## Aedes aegypti 5570318, RNA-binding protein musashi/mRNA cleavage and polyadenylation factor I complex subunit HRP1 [Q1HR40]

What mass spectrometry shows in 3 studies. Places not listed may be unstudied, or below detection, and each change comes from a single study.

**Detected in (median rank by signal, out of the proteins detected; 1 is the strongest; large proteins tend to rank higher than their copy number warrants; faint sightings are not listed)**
- Aag-2 cells | no. 160 of 1400 (1 study)
- Aag-2 cells (Aedes aegypti with Chikungunya virus) | no. 160 of 1300 (1 study)
- midgut | no. 360 of 2900 (1 study)
- embryo (Aedes aegypti with Wolbachia pipientis) | no. 570 of 1000 (1 study)
- testis (Aedes aegypti with Wolbachia pipientis) | no. 920 of 2400 (1 study)